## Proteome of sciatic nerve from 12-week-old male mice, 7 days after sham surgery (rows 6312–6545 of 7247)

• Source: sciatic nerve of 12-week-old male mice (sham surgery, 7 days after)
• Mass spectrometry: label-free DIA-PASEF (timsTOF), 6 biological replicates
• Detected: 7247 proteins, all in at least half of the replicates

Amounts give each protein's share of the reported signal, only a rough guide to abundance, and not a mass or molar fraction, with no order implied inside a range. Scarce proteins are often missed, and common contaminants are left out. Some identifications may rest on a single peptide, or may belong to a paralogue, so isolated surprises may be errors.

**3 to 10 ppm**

| Gene name | Protein |
| --- | --- |
| Abl1/Abl2 | Tyrosine-protein kinase ABL1 |
| Acsbg1 | Long-chain-fatty-acid--CoA ligase ACSBG1 |
| Adamts2 | A disintegrin and metalloproteinase with thrombospondin motifs 2 |
| Adgra2 | Adhesion G protein-coupled receptor A2 |
| Adra2a | Alpha-2A adrenergic receptor |
| Alg8 | Dolichyl pyrophosphate Glc1Man9GlcNAc2 alpha-1,3-glucosyltransferase |
| Amfr | E3 ubiquitin-protein ligase AMFR |
| Amy1 | Alpha-amylase 1 |
| Ankrd27 | Ankyrin repeat domain-containing protein 27 |
| Ap4e1 | AP-4 complex subunit epsilon-1 |
| Ap5z1 | AP-5 complex subunit zeta-1 |
| Apoc4 | Apolipoprotein C-IV |
| Arhgap29 | Rho GTPase-activating protein 29 |
| Arl14ep | ARL14 effector protein |
| Arl6ip4 | ADP-ribosylation factor-like protein 6-interacting protein 4 |
| Asb3 | Ankyrin repeat and SOCS box protein 3 |
| Atg13 | Autophagy-related protein 13 |
| Atg2a | Autophagy-related protein 2 homolog A |
| Atg4a | Cysteine protease ATG4A |
| Aven | Cell death regulator Aven |
| Bcl2 | Apoptosis regulator Bcl-2 |
| Bet1l | BET1-like protein |
| Bltp2 | Bridge-like lipid transfer protein family member 2 |
| C1galt1 | Glycoprotein-N-acetylgalactosamine 3-beta-galactosyltransferase 1 |
| Carmil2 | Capping protein, Arp2/3 and myosin-I linker protein 2 |
| Cbx6 | Chromobox protein homolog 6 |
| Ccnh | Cyclin-H |
| Ccnk | Cyclin-K |
| Cd1d1 | Antigen-presenting glycoprotein CD1d1 |
| Cdc42ep5 | Cdc42 effector protein 5 |
| Cerk | Ceramide kinase |
| Chchd1 | Small ribosomal subunit protein mS37 |
| Chst12 | Carbohydrate sulfotransferase 12 |
| Clec1a | C-type lectin domain family 1 member A |
| Clvs1/Clvs2 | Clavesin-1 |
| Cnksr2 | Connector enhancer of kinase suppressor of ras 2 |
| Cpeb2 | Cytoplasmic polyadenylation element-binding protein 2 |
| Cpt1b | Carnitine O-palmitoyltransferase 1, muscle isoform |
| Crtac1 | Cartilage acidic protein 1 |
| Ctsf | Cathepsin F |
| Cttnbp2 | Cortactin-binding protein 2 |
| Ctu1 | Cytoplasmic tRNA 2-thiolation protein 1 |
| Cyb5r4 | Cytochrome b5 reductase 4 |
| Dcaf5 | DDB1- and CUL4-associated factor 5 |
| Ddx20 | Probable ATP-dependent RNA helicase DDX20 |
| Ddx27 | Probable ATP-dependent RNA helicase DDX27 |
| Ddx31 | ATP-dependent DNA helicase DDX31 |
| Dlc1 | Rho GTPase-activating protein 7 |
| Dock4 | Dedicator of cytokinesis protein 4 |
| Dvl1 | Segment polarity protein dishevelled homolog DVL-1 |
| Ei24 | Etoposide-induced protein 2.4 |
| Elf1 | ETS-related transcription factor Elf-1 |
| Elf4 | ETS-related transcription factor Elf-4 |
| Emp2 | Epithelial membrane protein 2 |
| Ep400 | E1A-binding protein p400 |
| Ercc2 | General transcription and DNA repair factor IIH helicase subunit XPD |
| Ero1b | ERO1-like protein beta |
| Fam120b | Constitutive coactivator of peroxisome proliferator-activated receptor gamma |
| Fam3a | Protein FAM3A |
| Fars2 | Phenylalanine--tRNA ligase, mitochondrial |
| Fbxl15 | F-box/LRR-repeat protein 15 |
| Fgd4 | FYVE, RhoGEF and PH domain-containing protein 4 |
| Fgd5 | FYVE, RhoGEF and PH domain-containing protein 5 |
| Fgfr1/Fgfr3/Fgfr4 | Fibroblast growth factor receptor 1 |
| Fnbp4 | Formin-binding protein 4 |
| Foxo1 | Forkhead box protein O1 |
| FRRS1 | Ferric-chelate reductase 1 |
| Fzd1 | Frizzled-1 |
| Garnl3 | GTPase-activating Rap/Ran-GAP domain-like protein 3 |
| GaskbB |  |
| Gbgt1 | Globoside alpha-1,3-N-acetylgalactosaminyltransferase 1 |
| Gfod2 | Glucose-fructose oxidoreductase domain-containing protein 2 |
| Gigyf1 | GRB10-interacting GYF protein 1 |
| Glce | D-glucuronyl C5-epimerase |
| Gnl3l | Guanine nucleotide-binding protein-like 3-like protein |
| Gpn1 | GPN-loop GTPase 1 |
| Gpn3 | GPN-loop GTPase 3 |
| Gpr107 | Protein GPR107 |
| Gpsm3 | G-protein-signaling modulator 3 |
| Guf1 | Translation factor Guf1, mitochondrial |
| Haus7 | HAUS augmin-like complex subunit 7 |
| Hdac10 | Polyamine deacetylase HDAC10 |
| Hdac7 | Histone deacetylase 7 |
| Hecw1 | E3 ubiquitin-protein ligase HECW1 |
| Hic1 | Hypermethylated in cancer 1 protein |
| Hspbap1 | HSPB1-associated protein 1 |
| Ifi30 | Gamma-interferon-inducible lysosomal thiol reductase |
| Ikzf1/Ikzf2/Ikzf3/… | DNA-binding protein Ikaros |
| Il10rb | Interleukin-10 receptor subunit beta |
| Ing1 | Inhibitor of growth protein 1 |
| Ints6 | Integrator complex subunit 6 |
| Itfg2 | KICSTOR complex protein ITFG2 |
| Itgax | Integrin alpha-X |
| Itpkc | Inositol-trisphosphate 3-kinase C |
| Jmjd6 | Bifunctional arginine demethylase and lysyl-hydroxylase JMJD6 |
| Kcnj10 | ATP-sensitive inward rectifier potassium channel 10 |
| Kctd2 | BTB/POZ domain-containing protein KCTD2 |
| Klhdc4 | Kelch domain-containing protein 4 |
| Lias | Lipoyl synthase, mitochondrial |
| Lmbrd2 | G-protein coupled receptor-associated protein LMBRD2 |
| Lrp6 | Low-density lipoprotein receptor-related protein 6 |
| Lrrc58 | Leucine-rich repeat-containing protein 58 |
| Lrrn4cl | LRRN4 C-terminal-like protein |
| Lzts2 | Leucine zipper putative tumor suppressor 2 |
| Mamdc2 | MAM domain-containing protein 2 |
| Map2k5 | Dual specificity mitogen-activated protein kinase kinase 5 |
| Mapk11 | Mitogen-activated protein kinase 11 |
| Masp1 | Mannan-binding lectin serine protease 1 |
| Mau2 | MAU2 chromatid cohesion factor homolog |
| Med4 | Mediator of RNA polymerase II transcription subunit 4 |
| Medag | Mesenteric estrogen-dependent adipogenesis protein |
| Megf9 | Multiple epidermal growth factor-like domains protein 9 |
| Metap1d | Methionine aminopeptidase 1D, mitochondrial |
| Micall1 | MICAL-like protein 1 |
| Mid1 | E3 ubiquitin-protein ligase Midline-1 |
| Mocs1 | Molybdenum cofactor biosynthesis protein 1 |
| Mrpl17 | Large ribosomal subunit protein bL17m |
| Mrps18a | Large ribosomal subunit protein mL66 |
| Myom3 | Myomesin-3 |
| Nars2 | Asparaginyl-tRNA synthetase |
| Nat8l | N-acetylaspartate synthetase |
| Nat9 | Alpha/beta-tubulin-N-acetyltransferase 9 |
| Ncor1 | Nuclear receptor corepressor 1 |
| Nedd1 | Protein NEDD1 |
| Nlgn2/Nlgn3/Nlgn4l | Neuroligin-2 |
| Nsmaf | Protein FAN |
| Ntng1 | Netrin-G1 |
| Orai1 | Calcium release-activated calcium channel protein 1 |
| Oxnad1 | Oxidoreductase NAD-binding domain-containing protein 1 |
| Parp10 | Protein mono-ADP-ribosyltransferase PARP10 |
| Pars2 | Probable proline--tRNA ligase, mitochondrial |
| PEDS1 |  |
| Phf8 | Histone lysine demethylase PHF8 |
| Piezo1 | Piezo-type mechanosensitive ion channel component 1 |
| Pigu | GPI-anchor transamidase component PIGU |
| Pik3cb | Phosphatidylinositol 4,5-bisphosphate 3-kinase catalytic subunit beta isoform |
| Plxna2/Plxna4 | Plexin-A2 |
| Plxna3 | Plexin-A3 |
| Pola1 | DNA polymerase alpha catalytic subunit |
| Pold3 | DNA polymerase delta subunit 3 |
| Pop4 | Ribonuclease P protein subunit p29 |
| Ppp1r10 | Serine/threonine-protein phosphatase 1 regulatory subunit 10 |
| Ppp1r13l | RelA-associated inhibitor |
| Ppp1r14a | Protein phosphatase 1 regulatory subunit 14A |
| Prmt7 | Protein arginine N-methyltransferase 7 |
| Pusl1 | tRNA pseudouridine synthase-like 1 |
| Rab3ip | Rab-3A-interacting protein |
| Rassf8 | Ras association domain-containing protein 8 |
| Rbks | Ribokinase |
| Rbm5 | RNA-binding protein 5 |
| Rcl1 | RNA 3'-terminal phosphate cyclase-like protein |
| Rcor3 | REST corepressor 3 |
| Retreg1 | Reticulophagy regulator 1 |
| Rhod | Rho-related GTP-binding protein RhoD |
| Rnf11 | RING finger protein 11 |
| Rpp30 | Ribonuclease P protein subunit p30 |
| Rpp38 | Ribonuclease P protein subunit p38 |
| Rsrc2 | Arginine/serine-rich coiled-coil protein 2 |
| S1pr2 | Sphingosine 1-phosphate receptor 2 |
| Samd4b | Protein Smaug homolog 2 |
| Sanbr | SANT and BTB domain regulator of class switch recombination |
| Scaf1 | Splicing factor, arginine/serine-rich 19 |
| Scn3b | Sodium channel regulatory subunit beta-3 |
| Selp | P-selectin |
| Sema3c | Semaphorin-3C |
| Sgk3 | Serine/threonine-protein kinase Sgk3 |
| Slc25a15 | Mitochondrial ornithine transporter 1 |
| Slc35b4 | Nucleotide sugar transporter SLC35B4 |
| Slc37a2 | Glucose-6-phosphate exchanger SLC37A2 |
| Slc38a2 | Sodium-coupled neutral amino acid symporter 2 |
| Slc38a9 | Neutral amino acid transporter 9 |
| Slc39a10 | Zinc transporter ZIP10 |
| Slc6a1 | Sodium- and chloride-dependent GABA transporter 1 |
| Slc7a6os | Probable RNA polymerase II nuclear localization protein SLC7A6OS |
| Slc7a8 | Large neutral amino acids transporter small subunit 2 |
| Slco2b1 | Solute carrier organic anion transporter family member 2B1 |
| Slco3a1 | Solute carrier organic anion transporter family member 3A1 |
| Smug1 | Single-strand selective monofunctional uracil DNA glycosylase |
| Snip1 | Smad nuclear-interacting protein 1 |
| Snx13 | Sorting nexin-13 |
| Sos2 | Son of sevenless homolog 2 |
| Spint1 | Kunitz-type protease inhibitor 1 |
| Spns1 | Protein spinster homolog 1 |
| Spred1 | Sprouty-related, EVH1 domain-containing protein 1 |
| Ss18 | Protein SSXT |
| St3gal1 | CMP-N-acetylneuraminate-beta-galactosamide-alpha-2,3-sialyltransferase 1 |
| St3gal2 | CMP-N-acetylneuraminate-beta-galactosamide-alpha-2,3-sialyltransferase 2 |
| Stfa1 | Stefin-1 |
| Synj2 | Synaptojanin-2 |
| Tab3 | TGF-beta-activated kinase 1 and MAP3K7-binding protein 3 |
| Tbc1d1 | TBC1 domain family member 1 |
| Tbl3 | Transducin beta-like protein 3 |
| Tcf25 | Ribosome quality control complex subunit TCF25 |
| Tdg | G/T mismatch-specific thymine DNA glycosylase |
| Tead1 | Transcriptional enhancer factor TEF-1 |
| Tesk2 | Dual specificity testis-specific protein kinase 2 |
| Tex10 | Testis-expressed protein 10 |
| Tgfb3 | Transforming growth factor beta-3 proprotein |
| Thada | tRNA (32-2'-O)-methyltransferase regulator THADA |
| Thoc7 | THO complex subunit 7 homolog |
| Tle5 | TLE family member 5 |
| Tlr2 | Toll-like receptor 2 |
| Tm6sf1 | Transmembrane 6 superfamily member 1 |
| Tma16 | Translation machinery-associated protein 16 |
| Tmem120b | Transmembrane protein 120B |
| Tmem177 | Transmembrane protein 177 |
| Tmem229a | Transmembrane protein 229A |
| Tmem40 | Transmembrane protein 40 |
| Tmem41a | Transmembrane protein 41A |
| Tnrc6b | Trinucleotide repeat-containing gene 6B protein |
| Tor2a |  |
| Tpd52l1 | Tumor protein D53 |
| Tpgs2 | Tubulin polyglutamylase complex subunit 2 |
| Trim26 | Tripartite motif-containing protein 26 |
| Tsc1 | Hamartin |
| Tsen34 | tRNA-splicing endonuclease subunit Sen34 |
| Tspan7 | Tetraspanin-7 |
| Ttc28 | Tetratricopeptide repeat protein 28 |
| Ttc33 | Tetratricopeptide repeat protein 33 |
| Ttc9c | Tetratricopeptide repeat protein 9C |
| Tyk2 | Non-receptor tyrosine-protein kinase TYK2 |
| Ube2b | Ubiquitin-conjugating enzyme E2 B |
| Ubr5 | E3 ubiquitin-protein ligase UBR5 |
| Usp11/Usp4 | Ubiquitin carboxyl-terminal hydrolase 11 |
| Wac | WW domain-containing adapter protein with coiled-coil |
| Wdr33 | pre-mRNA 3' end processing protein WDR33 |
| Xpo6 | Exportin-6 |
| Zcchc24 | Zinc finger CCHC domain-containing protein 24 |
| Zdhhc13 | Palmitoyltransferase ZDHHC13 |
| Zdhhc2 | Palmitoyltransferase ZDHHC2 |
| Zer1 | Protein zer-1 homolog |
| Znf330 | Zinc finger protein 330 |
| Znf385a | Zinc finger protein 385A |
| Znf598 | E3 ubiquitin-protein ligase ZNF598 |